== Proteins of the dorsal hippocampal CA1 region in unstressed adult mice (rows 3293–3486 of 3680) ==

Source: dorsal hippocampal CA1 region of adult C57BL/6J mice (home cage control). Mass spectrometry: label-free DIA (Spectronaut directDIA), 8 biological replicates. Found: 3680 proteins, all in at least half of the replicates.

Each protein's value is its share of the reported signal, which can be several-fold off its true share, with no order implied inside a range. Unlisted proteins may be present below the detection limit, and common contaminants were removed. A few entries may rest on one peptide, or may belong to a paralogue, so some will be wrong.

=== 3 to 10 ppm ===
Actin-binding LIM protein 3 (Ablim3) [Q69ZX8]; Angiotensin-converting enzyme (Ace) [P09470]; Adenylate cyclase type 2 (Adcy2) [Q80TL1]; Adhesion G protein-coupled receptor A1 (Adgra1) [Q8C4G9]; Afadin (Afdn) [Q9QZQ1]; Agrin (Agrn) [A2ASQ1]; Cytosolic carboxypeptidase 1 (Agtpbp1) [Q641K1]; Aldehyde dehydrogenase family 3 member B1 (Aldh3b1) [Q80VQ0]; AP-3 complex subunit beta-1 (Ap3b1) [Q9Z1T1]; Rho GTPase-activating protein 12 (Arhgap12) [Q8C0D4]; Splicing regulator ARVCF (Arvcf) [P98203]; Atlastin-3 (Atl3) [Q91YH5]; Ataxin-2 (Atxn2) [O70305]; Basal cell adhesion molecule (Bcam) [Q9R069]; B-cell lymphoma/leukemia 11B (Bcl11b) [Q99PV8]; BH3-interacting domain death agonist (Bid) [P70444]; BMP/retinoic acid-inducible neural-specific protein 2 (Brinp2) [Q6DFY8]; Transcription factor BTF3 (Btf3) [Q64152]; Transcription factor BTF3 homolog 4 (Btf3l4) [Q9CQH7]; Protein BUD31 homolog (Bud31) [Q6PGH1]; Caveolin-1 (Cav1) [P49817]; Mitochondrial potassium channel (Ccdc51) [Q3URS9]; Girdin (Ccdc88a) [Q5SNZ0]; Cerebral cavernous malformations protein 2 homolog (Ccm2) [Q8K2Y9]; CUGBP Elav-like family member 1 (Celf1) [P28659]; Calcium homeostasis endoplasmic reticulum protein (Cherp) [Q8CGZ0].
N-chimaerin (Chn1) [Q91V57]; H(+)/Cl(-) exchange transporter 4 (Clcn4) [Q61418]; CCR4-NOT transcription complex subunit 7 (Cnot7) [Q60809]; Protein canopy homolog 3 (Cnpy3) [Q9DAU1]; COMM domain-containing protein 5 (Commd5) [Q8R395]; 2-methoxy-6-polyprenyl-1,4-benzoquinol methylase, mitochondrial (Coq5) [Q9CXI0]; Corticotropin-releasing factor-binding protein (Crhbp) [Q60571]; Quinone oxidoreductase-like protein 2 (Cryzl2) [Q3UNZ8]; C-terminal-binding protein 2 (Ctbp2) [P56546]; Cytoplasmic tRNA 2-thiolation protein 2 (Ctu2) [Q3U308]; Protein diaphanous homolog 2 (Diaph2) [O70566]; DnaJ homolog subfamily C member 3 (Dnajc3) [Q91YW3]; Dystrobrevin beta (Dtnb) [O70585]; tRNA-dihydrouridine(47) synthase [NAD(P)(+)]-like (Dus3l) [Q91XI1]; Nondiscriminating glutamyl-tRNA synthetase EARS2, mitochondrial (Ears2) [Q9CXJ1]; Epidermal growth factor receptor (Egfr) [Q01279]; EH domain-binding protein 1 (Ehbp1) [Q69ZW3]; Translation initiation factor eIF2B subunit alpha (Eif2b1) [Q99LC8]; Eukaryotic translation initiation factor 3 subunit H (Eif3h) [Q91WK2]; Eukaryotic translation initiation factor 5B (Eif5b) [Q05D44]; Bis(5'-adenosyl)-triphosphatase enpp4 (Enpp4) [Q8BTJ4]; Constitutive coactivator of peroxisome proliferator-activated receptor gamma (Fam120b) [Q6RI63]; Protein FAM163B (Fam163b) [Q8BUM6]; RNA 2'-O-methyltransferase FBLL1 (Fbll1) [Q80WS3]; Fibrinogen alpha chain (Fga) [E9PV24]; Fibrinogen beta chain (Fgb) [Q8K0E8].
Acidic fibroblast growth factor intracellular-binding protein (Fibp) [Q9JI19]; Filamin-B (Flnb) [Q80X90]; Fragile X messenger ribonucleoprotein 1 (Fmr1) [P35922]; Polypeptide N-acetylgalactosaminyltransferase 17 (Galnt17) [Q7TT15]; GRIP and coiled-coil domain-containing protein 2 (Gcc2) [Q8CHG3]; GDNF family receptor alpha-1 (Gfra1) [P97785]; GDNF family receptor alpha-2 (Gfra2) [O08842]; Protein Aster-B (Gramd1b) [Q80TI0]; Glutamate receptor ionotropic, delta-1 (Grid1) [Q61627]; Glutamate receptor ionotropic, kainate 2 (Grik2) [P39087]; Hepatoma-derived growth factor-related protein 2 (Hdgfl2) [Q3UMU9]; E3 ubiquitin-protein ligase HECTD1 (Hectd1) [Q69ZR2]; E3 ubiquitin-protein ligase HECW2 (Hecw2) [Q6I6G8]; High mobility group nucleosome-binding domain-containing protein 5 (Hmgn5) [Q9JL35]; Basement membrane-specific heparan sulfate proteoglycan core protein (Hspg2) [Q05793]; 17S U2 SnRNP complex component HTATSF1 (Htatsf1) [Q8BGC0]; Intraflagellar transport protein 22 homolog (Ift22) [Q9DAI2]; Immunoglobulin superfamily containing leucine-rich repeat protein 2 (Islr2) [Q5RKR3]; Integrin alpha-6 (Itga6) [Q61739]; Integrin alpha-M (Itgam) [P05555]; Junctophilin-3 (Jph3) [Q9ET77]; BTB/POZ domain-containing protein KCTD4 (Kctd4) [Q9D7X1]; Plastin-2 (Lcp1) [Q61233]; Phospholysine phosphohistidine inorganic pyrophosphate phosphatase (Lhpp) [Q9D7I5]; LIM and calponin homology domains-containing protein 1 (Limch1) [Q3UH68]; LIM and senescent cell antigen-like-containing domain protein 1 (Lims1) [Q99JW4].
Lipoma-preferred partner homolog (Lpp) [Q8BFW7]; Leucine zipper putative tumor suppressor 1 (Lzts1) [P60853]; Mitochondrial antiviral-signaling protein (Mavs) [Q8VCF0]; Methyl-CpG-binding domain protein 3 (Mbd3) [Q9Z2D8]; MTOR-associated protein MEAK7 (Meak7) [Q8K0P3]; Protein MEMO1 (Memo1) [Q91VH6]; Mid1-interacting protein 1 (Mid1ip1) [Q9CQ20]; Myosin phosphatase Rho-interacting protein (Mprip) [P97434]; Large ribosomal subunit protein uL15m (Mrpl15) [Q9CPR5]; Large ribosomal subunit protein mL38 (Mrpl38) [Q8K2M0]; Large ribosomal subunit protein mL45 (Mrpl45) [Q9D0Q7]; Large ribosomal subunit protein mL66 (Mrps18a) [Q99N85]; Large ribosomal subunit protein mL65 (Mrps30) [Q9D0G0]; Small ribosomal subunit protein mS35 (Mrps35) [Q8BJZ4]; Myocardin-related transcription factor B (Mrtfb) [P59759]; Metallothionein-3 (Mt3) [P28184]; Mevalonate kinase (Mvk) [Q9R008]; E3 ubiquitin-protein ligase MYCBP2 (Mycbp2) [Q7TPH6]; Myosin-11 (Myh11) [O08638]; N-alpha-acetyltransferase 25, NatB auxiliary subunit (Naa25) [Q8BWZ3]; Nuclear autoantigenic sperm protein (Nasp) [Q99MD9]; Nuclear cap-binding protein subunit 1 (Ncbp1) [Q3UYV9]; Nuclear receptor coactivator 7 (Ncoa7) [Q6DFV7]; N-terminal EF-hand calcium-binding protein 1 (Necab1) [Q8BG18]; NHS-like protein 2 (Nhsl2) [B1AXH1]; Nidogen-1 (Nid1) [P10493].
Nuclear protein localization protein 4 homolog (Nploc4) [P60670]; Nuclear receptor-interacting protein 3 (Nrip3) [Q9JJR9]; Neuropilin-2 (Nrp2) [O35375]; Nuclear pore membrane glycoprotein 210 (Nup210) [Q9QY81]; tRNA N6-adenosine threonylcarbamoyltransferase (Osgep) [Q8BWU5]; Phosphofurin acidic cluster sorting protein 2 (Pacs2) [Q3V3Q7]; Protein kinase C and casein kinase II substrate protein 3 (Pacsin3) [Q99JB8]; Alpha-parvin (Parva) [Q9EPC1]; Peroxisomal targeting signal 1 receptor (Pex5) [O09012]; Pirin (Pir) [Q9D711]; 85/88 kDa calcium-independent phospholipase A2 (Pla2g6) [P97819]; Pleckstrin homology domain-containing family G member 5 (Plekhg5) [Q66T02]; Plexin-C1 (Plxnc1) [Q9QZC2]; Pinin (Pnn) [O35691]; Calcium-independent phospholipase A2-gamma (Pnpla8) [Q8K1N1]; Protein O-glucosyltransferase 1 (Poglut1) [Q8BYB9]; Protein phosphatase 1 regulatory subunit 12B (Ppp1r12b) [Q8BG95]; U4/U6 small nuclear ribonucleoprotein Prp31 (Prpf31) [Q8CCF0]; Peripherin (Prph) [P15331]; Protein PRRC1 (Prrc1) [Q3UPH1]; Protein prune homolog 2 (Prune2) [Q52KR3]; Receptor-type tyrosine-protein phosphatase eta (Ptprj) [Q64455]; Receptor-type tyrosine-protein phosphatase-like N (Ptprn) [Q60673]; Putative peptidyl-tRNA hydrolase PTRHD1 (Ptrhd1) [D3Z4S3]; Rab11 family-interacting protein 2 (Rab11fip2) [G3XA57]; Ras-related protein Rab-24 (Rab24) [P35290].
Probable arginine--tRNA ligase, mitochondrial (Rars2) [Q3U186]; Histone-binding protein RBBP7 (Rbbp7) [Q60973]; Oligoribonuclease, mitochondrial (Rexo2) [Q9D8S4]; Regulator of G-protein signaling 6 (Rgs6) [Q9Z2H2]; Rho family-interacting cell polarization regulator 1 (Ripor1) [Q68FE6]; Regulator of MON1-CCZ1 complex (Rmc1) [Q8VC42]; Protein S100-A1 (S100a1) [P56565]; Sec1 family domain-containing protein 2 (Scfd2) [Q8BTY8]; Succinate dehydrogenase assembly factor 2, mitochondrial (Sdhaf2) [Q8C6I2]; Protein sel-1 homolog 1 (Sel1l) [Q9Z2G6]; Selenoprotein M (Selenom) [Q8VHC3]; Semaphorin-4D (Sema4d) [O09126]; Actin-histidine N-methyltransferase (Setd3) [Q91WC0]; SH3 domain-binding protein 1 (Sh3bp1) [P55194]; SH3 domain-containing kinase-binding protein 1 (Sh3kbp1) [Q8R550]; SHC-transforming protein 3 (Shc3) [Q61120]; Superkiller complex protein 8 (Skic8) [Q9ERF3]; Solute carrier family 22 member 17 (Slc22a17) [Q9D9E0]; Mitochondrial coenzyme A transporter SLC25A42 (Slc25a42) [Q8R0Y8]; Sodium bicarbonate cotransporter 3 (Slc4a7) [Q8BTY2]; Mothers against decapentaplegic homolog 4 (Smad4) [P97471]; Small acidic protein (Smap) [Q9R0P4]; Structural maintenance of chromosomes protein 1A (Smc1a) [Q9CU62]; SNF-related serine/threonine-protein kinase (Snrk) [Q8VDU5]; Sorting nexin-15 (Snx15) [Q91WE1]; Spondin-1 (Spon1) [Q8VCC9].
Sprouty-related, EVH1 domain-containing protein 1 (Spred1) [Q924S8]; Serine/arginine repetitive matrix protein 1 (Srrm1) [Q52KI8]; StAR-related lipid transfer protein 5 (Stard5) [Q9EPQ7]; Signal transducer and activator of transcription 3 (Stat3) [P42227]; Serine/threonine-protein kinase 25 (Stk25) [Q9Z2W1]; SURP and G-patch domain-containing protein 2 (Sugp2) [Q8CH09]; Synapse-associated protein 1 (Syap1) [Q9D5V6]; Protein TANC1 (Tanc1) [Q0VGY8]; TBC1 domain family member 10A (Tbc1d10a) [P58802]; Serine/threonine-protein kinase TBK1 (Tbk1) [Q9WUN2]; Transducin beta-like protein 2 (Tbl2) [Q9R099]; Teneurin-3 (Tenm3) [Q9WTS6]; Transmembrane and coiled-coil domains protein 2 (Tmcc2) [Q80W04]; Transmembrane protein 121B (Tmem121b) [Q99MX7]; DNA topoisomerase 2-beta (Top2b) [Q64511]; TP53-binding protein 1 (Tp53bp1) [P70399]; Tryptophan 5-hydroxylase 2 (Tph2) [Q8CGV2]; Thiopurine S-methyltransferase (Tpmt) [O55060]; Trafficking protein particle complex subunit 10 (Trappc10) [Q3TLI0]; Trafficking protein particle complex subunit 2 (Trappc2) [Q9CQP2]; E3 ubiquitin-protein ligase TRIP12 (Trip12) [G5E870]; Tetratricopeptide repeat protein 39C (Ttc39c) [Q8VE09]; Gamma-tubulin complex component 2 (Tubgcp2) [Q921G8]; Ubiquitin-associated and SH3 domain-containing protein B (Ubash3b) [Q8BGG7]; E3 ubiquitin-protein ligase UBR1 (Ubr1) [O70481]; Uridine 5'-monophosphate synthase (Umps) [P13439].
Uroporphyrinogen-III synthase (Uros) [P51163]; Ubiquitin carboxyl-terminal hydrolase 24 (Usp24) [B1AY13]; Ubiquitin carboxyl-terminal hydrolase 46 (Usp46) [P62069]; Spermatogenesis-defective protein 39 homolog (Vipas39) [Q8BGQ1]; VPS35 endosomal protein-sorting factor-like (Vps35l) [Q8BWQ6]; Vacuolar protein sorting-associated protein 4B (Vps4b) [P46467]; WD repeat domain phosphoinositide-interacting protein 3 (Wdr45b) [Q9CR39]; WD repeat-containing protein 82 (Wdr82) [Q8BFQ4]; YLP motif-containing protein 1 (Ylpm1) [Q9R0I7]; Ubiquitin thioesterase OTU1 (Yod1) [Q8CB27]; Zinc finger and BTB domain-containing protein 18 (Zbtb18) [Q9WUK6]; Zinc finger protein 512 (Znf512) [Q69Z99].